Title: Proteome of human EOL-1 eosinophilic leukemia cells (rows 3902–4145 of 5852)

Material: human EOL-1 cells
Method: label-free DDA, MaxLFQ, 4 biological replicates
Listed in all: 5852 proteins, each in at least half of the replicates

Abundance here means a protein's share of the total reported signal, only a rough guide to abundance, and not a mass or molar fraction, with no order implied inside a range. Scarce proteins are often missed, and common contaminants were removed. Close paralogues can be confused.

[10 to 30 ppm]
ABHD16A; ACSS1; AFG2B; AKAP13; ALG6; ANAPC4; ANKMY2; ANKS1A; APOE; APP; APTX; ARIH2; ASL; ATP6AP2; AVL9; B3GAT3; BAG4; BLTP3A; BRAP; BRD7.
BUB1; BUB1B; BUD13; CAMSAP1; CBR3; CCDC134; CCDC88B; CCNL1; CDC34; CDCA8; CDKAL1; CEP85; CERS6; CGREF1; CHMP1B; CKS2; CLP1; CNOT6L; CNOT7; COG4.
COMMD3; CTSH; CYP20A1; DAXX; DCAF16; DCP1B; DCTN6; DECR2; DGCR8; DGLUCY; DHRS4; DHX33; DLG1; DLGAP4; DLGAP5; DNAJC21; DOCK5; DTNBP1; DUS1L; DYM.
DYRK1A; EDEM3; EFR3A; EHD4; EIF2AK4; EIF4EBP2; EIF4ENIF1; ELANE; ENAH; ENO2; ERC1; ERGIC1; EXOC6; FAM20B; FAM210A; FAR1; FASTKD1; FBXO7; FCGR2A; FKBPL.
FMR1; FNDC3B; FOXJ3; FOXK2; GATB; GGT1; GHDC; GINS2; GK/GK3; GNPDA1; GNPNAT1; GOLGA5; GON7; GUK1; H1-4; HAUS6; HDAC3; HDAC4; HERC5; HIP1R.
HIRA; HMGN5; HOMER1; HS1BP3; IBA57; IER3IP1; IFT25; IFT27; INTS10; INTS8; IRF5; ITPR3; JAGN1; KDELR1; KDM5C; KHDC4; KIF20A; L3MBTL2; LCMT1; LILRB4.
LIN7C; LIPA; LRRC41; LYPLAL1; MARCHF5; MCRIP1; METTL26; MGA; MGME1; MIF4GD; MIS18BP1; MLYCD; MMAB; MMTAG2; MPHOSPH6; MRM3; MRPL20; MRPL55; MT-ND5; MTCH1.
MTF2; MYO1B; NAXD; NCBP2; NDUFA11; NDUFC1; NRBF2; NUCB1; NUDT8; OPA3; ORC5; OSBPL11; PACS1; PBX2; PBXIP1; PCGF6; PDXP; PEX5; PGPEP1; PHF10.
PHF14; PHKG2; PI4K2A; PIEZO1; PIGK; PIKFYVE; POLB; POLG; POLG2; POLR3B; POLR3C; PPOX; PPP1R21; PRKAB1; PRKD2; PRPF18; PSEN1; QRSL1; RALB; RAPGEF6.
RASA1; RBMS1; REXO4; RILPL2; RINT1; RMDN3; ROMO1; RPAP1; RPF1; RPL22L1; RPS19BP1; RPS6KA4; RRAGA/RRAGB; RSRC2; RUNX2; RWDD4; SAP30; SCARB1; SDF2; SELENOF.
SETD1A; SETDB1; SLC33A1; SLC39A14; SMARCAL1; SMDT1; SMIM11; SNIP1; SPCS1; SRA1; SRPK2; STAT5B; STON1; STX5; TAF10; TAX1BP1; TCF20; TEX2; TGFB1; THNSL1.
TIMM17B; TIMM23/TIMM23B; TMBIM6; TMED1; TNIP1; TOR3A; TRAPPC12; TRAPPC4; TRMT11; TTC19; TTI2; TUT1; TXNL4A; TYK2; UNC93B1; UNG; VAMP3; VPS37A; WARS2; WASF1.
WDR81; ZHX2; ZNF800; ZNF830.